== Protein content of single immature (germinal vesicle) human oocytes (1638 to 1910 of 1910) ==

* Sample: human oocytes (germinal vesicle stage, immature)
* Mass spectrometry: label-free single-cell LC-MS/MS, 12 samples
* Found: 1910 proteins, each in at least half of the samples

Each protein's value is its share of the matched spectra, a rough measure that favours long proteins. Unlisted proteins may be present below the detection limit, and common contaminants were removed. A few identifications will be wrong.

1638. ATP5F1EP2 (ATP synthase subunit epsilon-like protein, mitochondrial)  76 ppm
1639. TMED3 (Transmembrane emp24 domain-containing protein 3)  76 ppm
1640. TIMP2 (Metalloproteinase inhibitor 2)  76 ppm
1641. GULP1 (PTB domain-containing engulfment adapter protein 1)  76 ppm
1642. AOX1 (Aldehyde oxidase)  75 ppm
1643. NRBP1 (Nuclear receptor-binding protein)  70 ppm
1644. AIDA (Axin interactor, dorsalization-associated protein)  70 ppm
1645. VPS25 (Vacuolar protein-sorting-associated protein 25)  70 ppm
1646. AGPS (Alkyldihydroxyacetonephosphate synthase, peroxisomal)  69 ppm
1647. TMEM167A (Protein kish-A)  69 ppm
1648. COL6A6 (Collagen alpha-6(VI) chain)  69 ppm
1649. PMVK (Phosphomevalonate kinase)  69 ppm
1650. M6PR (Cation-dependent mannose-6-phosphate receptor)  69 ppm
1651. PIGS (GPI-anchor transamidase component PIGS)  69 ppm
1652. LMAN1 (Protein ERGIC-53)  69 ppm
1653. OTUD4 (OTU domain-containing protein 4)  69 ppm
1654. PDXP (Chronophin)  69 ppm
1655. FNTA (Protein farnesyltransferase/geranylgeranyltransferase type-1 subunit alpha)  69 ppm
1656. ALS2 (Alsin)  69 ppm
1657. PHEX (Phosphate-regulating neutral endopeptidase PHEX)  69 ppm
1658. TBC1D13 (TBC1 domain family member 13)  69 ppm
1659. MVB12A (Multivesicular body subunit 12A)  69 ppm
1660. TBC1D1 (TBC1 domain family member 1)  69 ppm
1661. LDHB (L-lactate dehydrogenase B chain)  69 ppm
1662. DYNLT1 (Dynein light chain Tctex-type 1)  69 ppm
1663. RPS27L (Ribosomal protein eS27-like)  69 ppm
1664. SH3BGRL2 (SH3 domain-binding glutamic acid-rich-like protein 2)  69 ppm
1665. RSU1 (Ras suppressor protein 1)  69 ppm
1666. NUDT1 (Oxidized purine nucleoside triphosphate hydrolase)  69 ppm
1667. FAM98C (Protein FAM98C)  69 ppm
1668. RHOT2 (Mitochondrial Rho GTPase 2)  69 ppm
1669. LSM14A (Protein LSM14 homolog A)  69 ppm
1670. CSTF2 (Cleavage stimulation factor subunit 2)  69 ppm
1671. ATP6AP1 (V-type proton ATPase subunit S1)  69 ppm
1672. SLC25A22 (Mitochondrial glutamate carrier 1)  69 ppm
1673. RABL6 (Rab-like protein 6)  69 ppm
1674. TMCO1 (Calcium load-activated calcium channel)  69 ppm
1675. SQOR (Sulfide:quinone oxidoreductase, mitochondrial)  68 ppm
1676. UBXN1 (UBX domain-containing protein 1)  68 ppm
1677. RAB3GAP1 (Rab3 GTPase-activating protein catalytic subunit)  68 ppm
1678. GAB2 (GRB2-associated-binding protein 2)  68 ppm
1679. WDSUB1 (WD repeat, SAM and U-box domain-containing protein 1)  68 ppm
1680. YBX3 (Y-box-binding protein 3)  68 ppm
1681. NDUFA10 (NADH dehydrogenase [ubiquinone] 1 alpha subcomplex subunit 10, mitochondrial)  68 ppm
1682. HABP4 (Intracellular hyaluronan-binding protein 4)  68 ppm
1683. TIMM23/TIMM23B (Mitochondrial import inner membrane translocase subunit Tim23)  68 ppm
1684. XRCC1 (DNA repair protein XRCC1)  68 ppm
1685. PNPLA6 (Patatin-like phospholipase domain-containing protein 6)  68 ppm
1686. DOP1A (Protein DOP1A)  68 ppm
1687. GALNS (N-acetylgalactosamine-6-sulfatase)  68 ppm
1688. DEGS2 (Sphingolipid delta(4)-desaturase/C4-monooxygenase DES2)  68 ppm
1689. EIF3F (Eukaryotic translation initiation factor 3 subunit F)  68 ppm
1690. CAST (Calpastatin)  68 ppm
1691. FLOT1 (Flotillin-1)  68 ppm
1692. MTMR9 (Myotubularin-related protein 9)  68 ppm
1693. EXOC7 (Exocyst complex component 7)  68 ppm
1694. AKT2 (RAC-beta serine/threonine-protein kinase)  68 ppm
1695. WDR54 (WD repeat-containing protein 54)  68 ppm
1696. SORT1 (Sortilin)  68 ppm
1697. MAPKAP1 (Target of rapamycin complex 2 subunit MAPKAP1)  68 ppm
1698. CUL4A (Cullin-4A)  68 ppm
1699. RNF14 (E3 ubiquitin-protein ligase RNF14)  68 ppm
1700. ABCF3 (ATP-binding cassette sub-family F member 3)  68 ppm
1701. SPINT2 (Kunitz-type protease inhibitor 2)  68 ppm
1702. ENAH (Protein enabled homolog)  68 ppm
1703. GIPC1 (PDZ domain-containing protein GIPC1)  67 ppm
1704. RPS28 (Small ribosomal subunit protein eS28)  67 ppm
1705. NELFB (Negative elongation factor B)  67 ppm
1706. ANKRD18A (Ankyrin repeat domain-containing protein 18A)  67 ppm
1707. AP3S2 (AP-3 complex subunit sigma-2)  67 ppm
1708. NDRG1 (Protein NDRG1)  67 ppm
1709. LDHD (Probable D-lactate dehydrogenase, mitochondrial)  67 ppm
1710. HECTD1 (E3 ubiquitin-protein ligase HECTD1)  67 ppm
1711. ATP2A2 (Sarcoplasmic/endoplasmic reticulum calcium ATPase 2)  67 ppm
1712. USP7 (Ubiquitin carboxyl-terminal hydrolase 7)  67 ppm
1713. ACTN3 (Alpha-actinin-3)  67 ppm
1714. NDUFB9 (NADH dehydrogenase [ubiquinone] 1 beta subcomplex subunit 9)  67 ppm
1715. NDUFAF2 (NADH dehydrogenase [ubiquinone] 1 alpha subcomplex assembly factor 2)  66 ppm
1716. NMES1 (Normal mucosa of esophagus-specific gene 1 protein)  66 ppm
1717. TEX264 (Testis-expressed protein 264)  66 ppm
1718. RPL14 (Large ribosomal subunit protein eL14)  60 ppm
1719. MMAA (Methylmalonic aciduria type A protein, mitochondrial)  60 ppm
1720. FHIP2B (FHF complex subunit HOOK-interacting protein 2B)  60 ppm
1721. TRAPPC6B (Trafficking protein particle complex subunit 6B)  60 ppm
1722. LYPLA2 (Acyl-protein thioesterase 2)  60 ppm
1723. SNRPD3 (Small nuclear ribonucleoprotein Sm D3)  60 ppm
1724. PRPSAP2 (Phosphoribosyl pyrophosphate synthase-associated protein 2)  60 ppm
1725. AP3M1 (AP-3 complex subunit mu-1)  59 ppm
1726. SLC35B2 (Adenosine 3'-phospho 5'-phosphosulfate transporter 1)  59 ppm
1727. IFT81 (Intraflagellar transport protein 81 homolog)  59 ppm
1728. TM9SF3 (Transmembrane 9 superfamily member 3)  59 ppm
1729. IFT172 (Intraflagellar transport protein 172 homolog)  59 ppm
1730. SERPINF1 (Pigment epithelium-derived factor)  59 ppm
1731. SET (Protein SET)  59 ppm
1732. RPL32 (Large ribosomal subunit protein eL32)  59 ppm
1733. FBLN1 (Fibulin-1)  59 ppm
1734. TXN2 (Thioredoxin, mitochondrial)  59 ppm
1735. IGBP1 (Immunoglobulin-binding protein 1)  59 ppm
1736. PDCL (Phosducin-like protein)  59 ppm
1737. GLRX5 (Glutaredoxin-related protein 5, mitochondrial)  59 ppm
1738. RABIF (Guanine nucleotide exchange factor MSS4)  59 ppm
1739. SLC35A4 (SLC35A4 upstream open reading frame protein)  59 ppm
1740. UPP1 (Uridine phosphorylase 1)  59 ppm
1741. RAP1GDS1 (Rap1 GTPase-GDP dissociation stimulator 1)  59 ppm
1742. MYO18A (Unconventional myosin-XVIIIa)  59 ppm
1743. PPIH (Peptidyl-prolyl cis-trans isomerase H)  59 ppm
1744. CYP2S1 (Cytochrome P450 2S1)  59 ppm
1745. LAMC1 (Laminin subunit gamma-1)  59 ppm
1746. VPS35L (VPS35 endosomal protein-sorting factor-like)  59 ppm
1747. GEMIN4 (Gem-associated protein 4)  58 ppm
1748. OOSP2 (Oocyte-secreted protein 2)  58 ppm
1749. GFER (FAD-linked sulfhydryl oxidase ALR)  58 ppm
1750. SLC12A2 (Solute carrier family 12 member 2)  58 ppm
1751. ANKFY1 (Rabankyrin-5)  58 ppm
1752. SLC16A1 (Monocarboxylate transporter 1)  58 ppm
1753. ABCB8 (Mitochondrial potassium channel ATP-binding subunit)  58 ppm
1754. SIRT3 (NAD-dependent protein deacetylase sirtuin-3, mitochondrial)  58 ppm
1755. WDCP (WD repeat and coiled-coil-containing protein)  58 ppm
1756. TRAPPC2L (Trafficking protein particle complex subunit 2-like protein)  58 ppm
1757. RNPEP (Aminopeptidase B)  58 ppm
1758. RAB14 (Ras-related protein Rab-14)  58 ppm
1759. SNRPE (Small nuclear ribonucleoprotein E)  58 ppm
1760. CNOT9 (CCR4-NOT transcription complex subunit 9)  58 ppm
1761. LAMTOR4 (Ragulator complex protein LAMTOR4)  58 ppm
1762. ADAM15 (Disintegrin and metalloproteinase domain-containing protein 15)  58 ppm
1763. GIPC2 (PDZ domain-containing protein GIPC2)  58 ppm
1764. REEP2 (Receptor expression-enhancing protein 2)  58 ppm
1765. FRMPD1 (FERM and PDZ domain-containing protein 1)  58 ppm
1766. CYFIP1 (Cytoplasmic FMR1-interacting protein 1)  58 ppm
1767. GMFB (Glia maturation factor beta)  58 ppm
1768. PSMG3 (Proteasome assembly chaperone 3)  58 ppm
1769. PAIP2B (Polyadenylate-binding protein-interacting protein 2B)  58 ppm
1770. VPS11 (Vacuolar protein sorting-associated protein 11 homolog)  58 ppm
1771. RPL37A (Large ribosomal subunit protein eL43)  57 ppm
1772. STOM (Stomatin)  57 ppm
1773. RPL10 (Large ribosomal subunit protein uL16)  56 ppm
1774. OXNAD1 (Oxidoreductase NAD-binding domain-containing protein 1)  50 ppm
1775. BTD (Biotinidase)  50 ppm
1776. FOLR1 (Folate receptor alpha)  50 ppm
1777. VPS37C (Vacuolar protein sorting-associated protein 37C)  50 ppm
1778. MFSD10 (Major facilitator superfamily domain-containing protein 10)  50 ppm
1779. DHX36 (ATP-dependent DNA/RNA helicase DHX36)  50 ppm
1780. SPTBN1 (Spectrin beta chain, non-erythrocytic 1)  50 ppm
1781. NUDCD2 (NudC domain-containing protein 2)  50 ppm
1782. C1RL (Complement C1r subcomponent-like protein)  50 ppm
1783. LPIN2 (Phosphatidate phosphatase LPIN2)  50 ppm
1784. KIAA2013 (Uncharacterized protein KIAA2013)  50 ppm
1785. TMED1 (Transmembrane emp24 domain-containing protein 1)  50 ppm
1786. MRPL27 (Large ribosomal subunit protein bL27m)  50 ppm
1787. PEX14 (Peroxisomal membrane protein PEX14)  49 ppm
1788. DHCR24 (Delta(24)-sterol reductase)  49 ppm
1789. SLC25A31 (ADP/ATP translocase 4)  49 ppm
1790. NUDCD1 (NudC domain-containing protein 1)  49 ppm
1791. VPS33A (Vacuolar protein sorting-associated protein 33A)  49 ppm
1792. RBX1 (E3 ubiquitin-protein ligase RBX1)  49 ppm
1793. PIGK (GPI-anchor transamidase)  49 ppm
1794. MFN2 (Mitofusin-2)  49 ppm
1795. PDLIM1 (PDZ and LIM domain protein 1)  49 ppm
1796. SLC29A1 (Equilibrative nucleoside transporter 1)  49 ppm
1797. USP47 (Ubiquitin carboxyl-terminal hydrolase 47)  49 ppm
1798. BPNT1 (3'(2'),5'-bisphosphate nucleotidase 1)  49 ppm
1799. POLR2C (DNA-directed RNA polymerase II subunit RPB3)  49 ppm
1800. PYCR1 (Pyrroline-5-carboxylate reductase 1, mitochondrial)  49 ppm
1801. GPAA1 (GPI-anchor transamidase component GPAA1)  49 ppm
1802. PA2G4 (Proliferation-associated protein 2G4)  49 ppm
1803. PRUNE1 (Exopolyphosphatase PRUNE1)  49 ppm
1804. CARD19 (Caspase recruitment domain-containing protein 19)  49 ppm
1805. UBAP2 (Ubiquitin-associated protein 2)  49 ppm
1806. DCAF4L1 (DDB1- and CUL4-associated factor 4-like protein 1)  49 ppm
1807. WASH2P (WAS protein family homolog 2)  49 ppm
1808. CNBP (CCHC-type zinc finger nucleic acid binding protein)  49 ppm
1809. SDHC (Succinate dehydrogenase cytochrome b560 subunit, mitochondrial)  49 ppm
1810. NDUFA6 (NADH dehydrogenase [ubiquinone] 1 alpha subcomplex subunit 6)  49 ppm
1811. RAB27B (Ras-related protein Rab-27B)  49 ppm
1812. SNX27 (Sorting nexin-27)  49 ppm
1813. BRAP (BRCA1-associated protein)  49 ppm
1814. MBOAT7 (Membrane-bound acylglycerophosphatidylinositol O-acyltransferase MBOAT7)  49 ppm
1815. NDUFA2 (NADH dehydrogenase [ubiquinone] 1 alpha subcomplex subunit 2)  49 ppm
1816. TOMM5 (Mitochondrial import receptor subunit TOM5 homolog)  49 ppm
1817. SMYD5 (Protein-lysine N-trimethyltransferase SMYD5)  49 ppm
1818. RMND1 (Required for meiotic nuclear division protein 1 homolog)  49 ppm
1819. TJP2 (Tight junction protein 2)  49 ppm
1820. TUBB8B (Tubulin beta 8B)  49 ppm
1821. PKD1L2 (Polycystin-1-like protein 2)  49 ppm
1822. NF1 (Neurofibromin)  49 ppm
1823. ADPRS (ADP-ribosylhydrolase ARH3)  49 ppm
1824. TBRG4 (FAST kinase domain-containing protein 4)  48 ppm
1825. ACBD3 (Golgi resident protein GCP60)  48 ppm
1826. SRP72 (Signal recognition particle subunit SRP72)  48 ppm
1827. C3 (Complement C3)  48 ppm
1828. GET1 (Guided entry of tail-anchored proteins factor 1)  48 ppm
1829. NUDT14 (Uridine diphosphate glucose pyrophosphatase NUDT14)  48 ppm
1830. EBP (3-beta-hydroxysteroid-Delta(8),Delta(7)-isomerase)  48 ppm
1831. ANKRD27 (Ankyrin repeat domain-containing protein 27)  48 ppm
1832. GMPR2 (GMP reductase 2)  48 ppm
1833. PPCDC (Phosphopantothenoylcysteine decarboxylase)  48 ppm
1834. WASHC3 (WASH complex subunit 3)  48 ppm
1835. INF2 (Inverted formin-2)  48 ppm
1836. COX17 (Cytochrome c oxidase copper chaperone)  48 ppm
1837. MOGS (Mannosyl-oligosaccharide glucosidase)  48 ppm
1838. ACP1 (Low molecular weight phosphotyrosine protein phosphatase)  48 ppm
1839. AFDN (Afadin)  48 ppm
1840. APOE (Apolipoprotein E)  48 ppm
1841. EXOC2 (Exocyst complex component 2)  48 ppm
1842. TNFAIP8 (Tumor necrosis factor alpha-induced protein 8)  48 ppm
1843. GCA (Grancalcin)  40 ppm
1844. TMEM97 (Sigma intracellular receptor 2)  40 ppm
1845. GPHA2 (Glycoprotein hormone alpha-2)  40 ppm
1846. ERI3 (ERI1 exoribonuclease 3)  40 ppm
1847. GSTO1 (Glutathione S-transferase omega-1)  40 ppm
1848. PI16 (Peptidase inhibitor 16)  40 ppm
1849. TOMM20 (Mitochondrial import receptor subunit TOM20 homolog)  40 ppm
1850. CDC37L1 (Hsp90 co-chaperone Cdc37-like 1)  40 ppm
1851. RPAP3 (RNA polymerase II-associated protein 3)  40 ppm
1852. NUDT2 (Bis(5'-nucleosyl)-tetraphosphatase [asymmetrical])  40 ppm
1853. CCDC93 (Coiled-coil domain-containing protein 93)  40 ppm
1854. SYMPK (Symplekin)  40 ppm
1855. DLG3 (Disks large homolog 3)  40 ppm
1856. ELANE (Neutrophil elastase)  40 ppm
1857. TRAPPC8 (Trafficking protein particle complex subunit 8)  39 ppm
1858. NR2C2AP (Nuclear receptor 2C2-associated protein)  39 ppm
1859. LYRM1 (LYR motif-containing protein 1)  39 ppm
1860. ALDOC (Fructose-bisphosphate aldolase C)  39 ppm
1861. ASF1A (Histone chaperone ASF1A)  39 ppm
1862. HNRNPH1 (Heterogeneous nuclear ribonucleoprotein H)  39 ppm
1863. SCRN1 (Secernin-1)  39 ppm
1864. DRG2 (Developmentally-regulated GTP-binding protein 2)  39 ppm
1865. MRPS34 (Small ribosomal subunit protein mS34)  39 ppm
1866. RUFY3 (Protein RUFY3)  39 ppm
1867. RANBP3 (Ran-binding protein 3)  39 ppm
1868. DPM1 (Dolichol-phosphate mannosyltransferase subunit 1)  39 ppm
1869. MRPL23 (Large ribosomal subunit protein uL23m)  39 ppm
1870. KRIT1 (Krev interaction trapped protein 1)  39 ppm
1871. SLC4A2 (Anion exchange protein 2)  39 ppm
1872. G3BP1 (Ras GTPase-activating protein-binding protein 1)  39 ppm
1873. RAB10 (Ras-related protein Rab-10)  39 ppm
1874. MIEN1 (Migration and invasion enhancer 1)  39 ppm
1875. MRPS7 (Small ribosomal subunit protein uS7m)  39 ppm
1876. HNRNPF (Heterogeneous nuclear ribonucleoprotein F)  39 ppm
1877. PUS1 (Pseudouridylate synthase 1 homolog)  39 ppm
1878. HIGD1A (HIG1 domain family member 1A, mitochondrial)  39 ppm
1879. RHOT1 (Mitochondrial Rho GTPase 1)  39 ppm
1880. TXNDC15 (Thioredoxin domain-containing protein 15)  39 ppm
1881. XPOT (Exportin-T)  39 ppm
1882. CLPTM1 (Putative lipid scramblase CLPTM1)  39 ppm
1883. STK39 (STE20/SPS1-related proline-alanine-rich protein kinase)  39 ppm
1884. FMR1 (Fragile X messenger ribonucleoprotein 1)  39 ppm
1885. SYTL3 (Synaptotagmin-like protein 3)  39 ppm
1886. H2BN1 (Histone H2B.N)  39 ppm
1887. HSD17B7 (3-keto-steroid reductase/17-beta-hydroxysteroid dehydrogenase 7)  39 ppm
1888. HSBP1 (Heat shock factor-binding protein 1)  39 ppm
1889. WASHC5 (WASH complex subunit 5)  39 ppm
1890. RIGI (Antiviral innate immune response receptor RIG-I)  39 ppm
1891. GAK (Cyclin-G-associated kinase)  39 ppm
1892. ITM2C (Integral membrane protein 2C)  38 ppm
1893. GALT (Galactose-1-phosphate uridylyltransferase)  38 ppm
1894. GAS7 (Growth arrest-specific protein 7)  38 ppm
1895. SGTA (Small glutamine-rich tetratricopeptide repeat-containing protein alpha)  38 ppm
1896. GMPS (GMP synthase [glutamine-hydrolyzing])  38 ppm
1897. IBA57 (Iron-sulfur cluster assembly factor IBA57, mitochondrial)  38 ppm
1898. DNAJC7 (DnaJ homolog subfamily C member 7)  38 ppm
1899. CAMSAP3 (Calmodulin-regulated spectrin-associated protein 3)  38 ppm
1900. YARS1 (Tyrosine--tRNA ligase, cytoplasmic)  38 ppm
1901. NAA15 (N-alpha-acetyltransferase 15, NatA auxiliary subunit)  38 ppm
1902. SNAP29 (Synaptosomal-associated protein 29)  38 ppm
1903. ITSN1 (Intersectin-1)  38 ppm
1904. DDRGK1 (DDRGK domain-containing protein 1)  38 ppm
1905. LYRM4 (LYR motif-containing protein 4)  38 ppm
1906. ATP1B3 (Sodium/potassium-transporting ATPase subunit beta-3)  38 ppm
1907. LAMTOR2 (Ragulator complex protein LAMTOR2)  38 ppm
1908. ZFAND2A (AN1-type zinc finger protein 2A)  38 ppm
1909. MCM3 (DNA replication licensing factor MCM3)  38 ppm
1910. EIF3M (Eukaryotic translation initiation factor 3 subunit M)  38 ppm